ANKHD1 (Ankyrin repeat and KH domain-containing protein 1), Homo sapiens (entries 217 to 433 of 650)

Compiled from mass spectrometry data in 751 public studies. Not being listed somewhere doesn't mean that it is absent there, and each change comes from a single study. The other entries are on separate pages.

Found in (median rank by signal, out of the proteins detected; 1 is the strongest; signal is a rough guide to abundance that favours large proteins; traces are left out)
  Huh7 cells [no. 2600 of 7500 (8 studies, middle half 2300 to 3200)]
  SK-MEL-239 cells [no. 2100 of 4700 (1 study)]
  CD8+ T cells [no. 1600 of 2900 (1 study)]
  KM12 cells [no. 2200 of 5500 (2 studies, 1700 to 2700)]
  HFFF2 cells [no. 2500 of 6700 (1 study)]
  MD55A3 cells [no. 2600 of 7700 (1 study)]
  A549-ACE2 cells (Homo sapiens with Severe acute respiratory syndrome coronavirus 2) [no. 2300 of 5700 (3 studies, 1500 to 2900)]
  naive pluripotent stem cells [no. 2000 of 4300 (1 study)]
  KG-1a cells [no. 2300 of 6000 (1 study)]
  293T cells [no. 2600 of 7600 (1 study)]
  MDA-MB-231 cells [no. 2300 of 5700 (21 studies, middle half 1600 to 2900)]
  enteroids [no. 2400 of 6300 (1 study)]
  A549 cells (Homo sapiens with Human adenovirus C serotype 5) [no. 2300 of 5600 (1 study)]
  P12-ICHIKAWA cells [no. 1800 of 3300 (1 study)]
  H441 cells [no. 2700 of 7700 (2 studies, 2600 to 2800)]
  THP-1 cells [no. 2400 of 5900 (13 studies, middle half 1400 to 3100)]
  low-grade serous ovarian carcinoma cell lines [no. 2300 of 5500 (1 study)]
  SUP-T1 cells [no. 1700 of 3100 (1 study)]
  CCRF-CEM cells [no. 1900 of 3600 (1 study)]
  HMC3 cells [no. 2800 of 8100 (2 studies, 2100 to 3600)]
  pluripotent stem cells [no. 2400 of 5600 (1 study)]
  HEK293A cells [no. 2100 of 4400 (1 study)]
  kidney tubulointerstitium [no. 2600 of 6800 (1 study)]
  NB4 cells [no. 2400 of 6000 (1 study)]
  HEL cells [no. 2300 of 5500 (1 study)]
  AC16 cells (Homo sapiens with Severe acute respiratory syndrome coronavirus 2) [no. 2100 of 4400 (1 study)]
  KMS-34 cells [no. 2200 of 4700 (1 study)]
  EGI-1 cells [no. 2400 of 5800 (1 study)]
  SH-SY5Y cells [no. 2800 of 8000 (10 studies, middle half 1800 to 3400)]
  KG-1 cells [no. 2500 of 6000 (1 study)]
  MKL-1 cells (Homo sapiens with Merkel cell polyomavirus) [no. 2000 of 3900 (1 study)]
  DLD-1 cells [no. 2800 of 7800 (4 studies, 2000 to 3900)]
  WM239A cells [no. 2700 of 7200 (1 study)]
  iPSC-derived macrophages [no. 2700 of 7200 (2 studies, 2600 to 2800)]
  AC16 cells [no. 2600 of 6500 (2 studies, 2500 to 2600)]
  NCI-H1568 cells [no. 2700 of 7200 (1 study)]
  PEER cells [no. 1900 of 3400 (1 study)]
  Caco-2 cells (Homo sapiens with Severe acute respiratory syndrome coronavirus 2) [no. 2300 of 5100 (4 studies, 1700 to 3000)]
  JSQ-3 cells [no. 1800 of 3300 (1 study)]
  Calu-3 cells [no. 2800 of 7400 (2 studies, 2300 to 3300)]
  PC-3 cells [no. 2700 of 6900 (7 studies, 1400 to 4700)]
  VL-17A cells [no. 2500 of 6100 (1 study)]
  Huh7 cells (Homo sapiens with MERS coronavirus) [no. 2700 of 6900 (1 study)]
  induced pluripotent stem cells [no. 2900 of 7800 (11 studies, middle half 2000 to 4400)]
  BeWo b30 cells [no. 2100 of 4000 (1 study)]
  pheochromocytoma cells [no. 2000 of 3600 (1 study)]
  iPSC-derived neural cells [no. 2900 of 8300 (1 study)]
  pleura [no. 2400 of 5500 (1 study)]
  patient-derived tumoroids [no. 2600 of 6600 (1 study)]
  HAP1 cells [no. 2700 of 7100 (10 studies, middle half 2300 to 3800)]
  U2OS cells [no. 2700 of 7000 (10 studies, middle half 2300 to 3400)]
  Huh7 cells (Homo sapiens with SARS coronavirus) [no. 2600 of 6500 (1 study)]
  colon cancer cells [no. 2600 of 6100 (1 study)]
  gastric cancer cell lines [no. 2800 of 7500 (1 study)]
  U1 cells (Homo sapiens with Human immunodeficiency virus 1) [no. 2600 of 6400 (1 study)]
  Panc-1 cells [no. 2700 of 6600 (5 studies, 1100 to 4000)]
  skin organoid epidermis [no. 2800 of 7100 (1 study)]
  SQ20B cells [no. 1900 of 3200 (1 study)]
  lymphoma cell lines [no. 3200 of 9100 (1 study)]
  Flp-In 293 cells [no. 2900 of 7700 (1 study)]
  MM.1S cells [no. 2600 of 5900 (7 studies, 490 to 3900)]
  breast [no. 2600 of 5900 (1 study)]
  1BR3-hTERT cells [no. 2900 of 7400 (1 study)]
  A1847 cells [no. 2300 of 4400 (1 study)]
  HSB-2 cells [no. 2000 of 3300 (1 study)]
  monocytes [no. 2100 of 3900 (1 study)]
  embryonic stem cells [no. 2900 of 7200 (5 studies, 1200 to 3500)]
  HT-29 cells [no. 3000 of 7500 (5 studies, 740 to 3400)]
  T cells [no. 2200 of 4200 (4 studies, 1700 to 2500)]
  hESC-derived organoids [no. 2900 of 7200 (1 study)]
  aortic smooth muscle cells [no. 2500 of 5300 (1 study)]
  imBMEP-A cells [no. 2000 of 3500 (1 study)]
  LM3 cells [no. 2500 of 5300 (1 study)]
  activated CD4+ T cells [no. 2000 of 3400 (1 study)]
  AMO-1 cells [no. 2500 of 5300 (1 study)]
  colon goblet cells [no. 2900 of 6800 (1 study)]
  skin [no. 2400 of 4600 (2 studies, 2100 to 2600)]
  Huh7 cells (Homo sapiens with Severe acute respiratory syndrome coronavirus 2) [no. 2700 of 5900 (2 studies)]
  Capan-2 cells [no. 2500 of 4900 (1 study)]
  osteoblasts [no. 3000 of 7100 (1 study)]
  LOUCY cells [no. 2100 of 3600 (1 study)]
  DAOY cells [no. 2700 of 5900 (2 studies, 2500 to 2900)]
  medulloblastoma tumor [no. 3200 of 8300 (1 study)]
  N/TERT keratinocytes [no. 2400 of 4700 (1 study)]
  naive T cells [no. 2600 of 5400 (1 study)]
  OCI-AML3 cells [no. 2600 of 5200 (2 studies, 2200 to 3000)]
  lung [no. 2900 of 6700 (2 studies, 2600 to 3300)]
  DU145 cells [no. 2800 of 6200 (2 studies, 2300 to 3300)]
  bronchial epithelial cells (Homo sapiens with Severe acute respiratory syndrome coronavirus 2) [no. 2600 of 5400 (1 study)]
  high-grade glioma [no. 2400 of 4600 (1 study)]
  medulloblastoma [no. 3200 of 7700 (2 studies)]
  U-87 MG cells [no. 3200 of 7900 (2 studies, 2400 to 4000)]
  memory T cells [no. 2700 of 5500 (1 study)]
  bronchial epithelial cells [no. 2700 of 5500 (1 study)]
  HepG2 cells [no. 3000 of 6700 (17 studies, middle half 2500 to 3600)]
  dermal fibroblasts [no. 2800 of 5800 (5 studies, 2200 to 4700)]
  HLE-B3 cells [no. 2500 of 4600 (1 study)]
  AML cells [no. 2800 of 5800 (4 studies, 2100 to 3500)]
  KARPAS-45 cells [no. 2100 of 3400 (1 study)]
  bronchial epithelial cells (Homo sapiens with Severe acute respiratory syndrome-related coronavirus) [no. 2700 of 5400 (1 study)]
  breast tumor [no. 2500 of 4700 (4 studies, 2200 to 4200)]
  NB1 cells [no. 3300 of 8300 (2 studies, 2300 to 4400)]
  glioblastoma cells [no. 3400 of 8700 (2 studies, 2600 to 4200)]
  exocrine pancreas [no. 3000 of 6700 (1 study)]
  A375 cells [no. 2900 of 6200 (10 studies, middle half 2500 to 3400)]
  pluripotent stem cell-derived neurons [no. 2400 of 4100 (1 study)]
  kidney cortex [no. 2900 of 6200 (1 study)]
  urothelial tumoroids [no. 2300 of 3800 (1 study)]
  MOLT-16 cells [no. 2100 of 3400 (1 study)]
  A549-ACE2 cells (Homo sapiens with Severe acute respiratory syndrome-related coronavirus) [no. 2800 of 5700 (1 study)]
  metastatic pancreatic ductal adenocarcinoma tumor [no. 3100 of 7000 (1 study)]
  Expi293F cells [no. 2200 of 3400 (1 study)]
  skin-derived mast cells [no. 2400 of 4100 (1 study)]
  Ramos cells [no. 3000 of 6600 (3 studies, 1700 to 3500)]
  HPNE cells [no. 2600 of 4900 (1 study)]
  MO3.13 cells [no. 2100 of 3200 (1 study)]
  colon [no. 2500 of 4400 (2 studies, 2000 to 3000)]
  iPSC-derived retinal pigment epithelium [no. 3300 of 7600 (1 study)]
  ALL-SIL cells [no. 2200 of 3300 (1 study)]
  CD4+ T cells [no. 3300 of 7700 (3 studies, 1700 to 5100)]
  iPSC-derived myoblasts [no. 2900 of 5700 (1 study)]
  esophagus [no. 2900 of 5900 (2 studies, 1900 to 3900)]
  SK-N-SH cells (Homo sapiens with Severe acute respiratory syndrome coronavirus 2) [no. 2600 of 4600 (1 study)]
  lentoid bodies [no. 3600 of 8700 (1 study)]
  HEK293 Flp-In cells [no. 3500 of 8400 (1 study)]
  CD8+ CAR-T cells [no. 3100 of 6400 (1 study)]
  granulosa cells [no. 2600 of 4600 (2 studies, 2200 to 2900)]
  T-REx-293 cells [no. 3200 of 7100 (2 studies, 3000 to 3400)]
  colorectal adenoma [no. 2800 of 5200 (2 studies, 2600 to 2900)]
  pancreatic tumor [no. 3400 of 7600 (1 study)]
  A431 cells [no. 3400 of 8000 (2 studies, 3300 to 3600)]
  glioma stem cells [no. 3600 of 8500 (2 studies, 2500 to 4600)]
  induced regulatory T cells [no. 2300 of 3500 (1 study)]
  bone marrow mesenchymal stromal cells [no. 3000 of 5800 (1 study)]
  143B cells [no. 2600 of 4500 (1 study)]
  iPSC-derived podocytes [no. 2300 of 3400 (1 study)]
  tonsil [no. 2800 of 5000 (1 study)]
  keratinocytes [no. 2500 of 4200 (2 studies)]
  SeAx cells [no. 2300 of 3500 (1 study)]
  monocyte-derived macrophages [no. 3000 of 5700 (4 studies, 1900 to 3900)]
  pancreatic stellate cells [no. 2600 of 4200 (1 study)]
  dental pulp stem cells [no. 2600 of 4400 (1 study)]
  peripheral blood mononuclear cells [no. 3100 of 6100 (2 studies, 3000 to 3200)]
  acute myeloid leukemia cells [no. 2600 of 4300 (1 study)]
  pancreatic islets [no. 3300 of 6900 (1 study)]
  NCI-H1975 cells [no. 3500 of 7900 (1 study)]
  iPSC-derived microglia [no. 3300 of 6700 (2 studies, 3100 to 3500)]
  cancer-associated fibroblasts [no. 3300 of 6700 (2 studies, 2900 to 3600)]
  PeTa cells [no. 2400 of 3700 (1 study)]
  mesangial cells [no. 3300 of 6800 (1 study)]
  SK-N-BE(2) cells [no. 3300 of 6600 (2 studies, 2300 to 4300)]
  kidney tubules [no. 2900 of 5000 (1 study)]
  transplanted colon organoids [no. 2800 of 4700 (1 study)]
  NCI-H660 cells [no. 4000 of 9500 (1 study)]
  tumor pericytes [no. 3000 of 5600 (1 study)]
  H9 embryonic stem cells [no. 2800 of 4600 (1 study)]
  liver [no. 3300 of 6500 (4 studies, 2300 to 4200)]
  peripheral blood leukemia cells [no. 3100 of 5700 (2 studies, 3000 to 3200)]
  iPSC-derived neuronal cells [no. 3600 of 7600 (1 study)]
  BLM cells [no. 3600 of 7700 (1 study)]
  skeletal muscle [no. 3000 of 5100 (1 study)]
  interventricular septum [no. 3100 of 5400 (1 study)]
  skin fibroblasts [no. 3100 of 5700 (3 studies, 1100 to 3700)]
  OE33 cells [no. 3100 of 5500 (1 study)]
  macrophages [no. 2600 of 3900 (1 study)]
  stem cell-derived islets [no. 2900 of 4700 (1 study)]
  HUVEC [no. 3900 of 8500 (3 studies, 3700 to 4500)]
  THP-1 macrophages [no. 3100 of 5500 (5 studies, 1300 to 3800)]
  RD cells [no. 3700 of 7700 (2 studies, 3400 to 4000)]
  retinal pigment epithelium [no. 3600 of 7100 (1 study)]
  RCC4 cells [no. 3400 of 6300 (1 study)]
  melanoma cells [no. 3700 of 7400 (1 study)]
  LPS141 cells [no. 3500 of 6600 (1 study)]
  HPAF-II cells [no. 3100 of 4900 (1 study)]
  OV81.2 cells [no. 3700 of 7200 (1 study)]
  OPM-2 cells [no. 3900 of 8100 (1 study)]
  NCI-H2030 cells [no. 3300 of 5600 (2 studies)]
  synovial fibroblasts [no. 3400 of 6000 (1 study)]
  lung adenocarcinoma cells [no. 3700 of 7100 (2 studies, 3100 to 4300)]
  patient-derived glioblastoma cells [no. 2800 of 4100 (1 study)]
  colorectal tumor [no. 4000 of 8000 (2 studies, 3900 to 4100)]
  pancreas [no. 3500 of 6200 (1 study)]
  colon mucosa [no. 3100 of 4900 (1 study)]
  H4 cells [no. 3200 of 5100 (1 study)]
  placenta barrier model [no. 3800 of 7000 (1 study)]
  HK-2 cells (Homo sapiens with Severe acute respiratory syndrome coronavirus 2) [no. 3000 of 4300 (1 study)]
  iPSC-derived cardiomyocyte differentiation culture [no. 3000 of 4400 (1 study)]
  iPSC-derived cardiomyocytes [no. 3700 of 6500 (3 studies, 2700 to 3900)]
  lung microvascular endothelial cells [no. 3100 of 4600 (1 study)]
  BE(2)-C cells [no. 4000 of 7400 (1 study)]
  iPSC-derived astrocytes (Homo sapiens with JC polyomavirus) [no. 4000 of 7600 (1 study)]
  articular chondrocytes [no. 3900 of 7200 (1 study)]
  cerebral organoids [no. 3800 of 6800 (5 studies, 2300 to 5000)]
  SK-N-BE(2)-C cells [no. 3200 of 4700 (1 study)]
  MelJuSo cells [no. 3800 of 6700 (1 study)]
  SK-MEL-2 cells [no. 3800 of 6600 (1 study)]
  SK-MEL-147 cells [no. 4200 of 8000 (1 study)]
  brain endothelial cells [no. 4300 of 8500 (1 study)]
  VCaP cells [no. 4000 of 7100 (1 study)]
  kidney endothelial cells [no. 4500 of 8500 (1 study)]
  SaOS-2 cells [no. 4100 of 7000 (1 study)]
  induced neurons [no. 4200 of 7600 (3 studies, 1500 to 5100)]
  aortic endothelial cells [no. 4500 of 8600 (1 study)]
  skin tumor [no. 3900 of 6500 (1 study)]
  head and neck squamous cell carcinoma tumor [no. 4700 of 9200 (1 study)]
  A375R cells [no. 3700 of 5600 (1 study)]
  liver endothelial cells [no. 4500 of 8400 (1 study)]
  lung tumor [no. 3800 of 5800 (2 studies, 3000 to 4600)]
  HMy2.C1R cells [no. 4400 of 7700 (1 study)]
  HEK293T cells (Homo sapiens with Severe acute respiratory syndrome coronavirus 2) [no. 3600 of 5200 (1 study)]
  differentiated neural progenitor cells [no. 3900 of 5900 (1 study)]
  LP-1 cells [no. 4600 of 8100 (1 study)]
  DKFZ-BT40 cells [no. 3800 of 5600 (1 study)]
  lung endothelial cells [no. 4700 of 8500 (1 study)]
  leukemic stem/progenitor cells [no. 4500 of 7800 (1 study)]
  iPSC-derived astrocytes [no. 4300 of 6900 (3 studies, 3600 to 4500)]
  mobilized peripheral blood CD34+ cells [no. 4700 of 8300 (1 study)]